# PTER Phosphotriesterase-related protein in Equus caballus

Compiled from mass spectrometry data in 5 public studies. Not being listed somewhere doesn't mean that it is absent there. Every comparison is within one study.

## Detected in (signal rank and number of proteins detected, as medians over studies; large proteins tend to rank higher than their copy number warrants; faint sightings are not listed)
- superficial digital flexor tendon [no. 1100 of 4600 (1 study)]
- common digital extensor tendon [no. 1000 of 3800 (1 study)]
- deep digital flexor tendon [no. 1100 of 3900 (1 study)]
- articular cartilage [no. 1000 of 3000 (1 study)]
- right ventricle [no. 1400 of 4600 (1 study)]
- left ventricle [no. 1300 of 3600 (2 studies, 1100 to 1500)]
- right atrium [no. 1400 of 3900 (2 studies, 1200 to 1500)]
- left atrium [no. 1200 of 3100 (3 studies, 1100 to 1200)]